# PA2822 (GAF domain-containing protein) in Pseudomonas aeruginosa

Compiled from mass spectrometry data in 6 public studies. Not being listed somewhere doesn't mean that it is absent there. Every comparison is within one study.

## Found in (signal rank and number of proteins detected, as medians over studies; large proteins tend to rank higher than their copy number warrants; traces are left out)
  cultured cells [rank 1700 of 3800 (5 studies, 1300 to 2500)]
  cultured cells (Pseudomonas aeruginosa with Pseudomonas phage phiKZ) [rank 2200 of 3300 (1 study)]

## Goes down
  piperacillin (4 h) vs untreated 4 h control — Pseudomonas aeruginosa clinical isolate LESB58 grown in cation-adjusted Mueller-Hinton broth — 1.6x (n=4)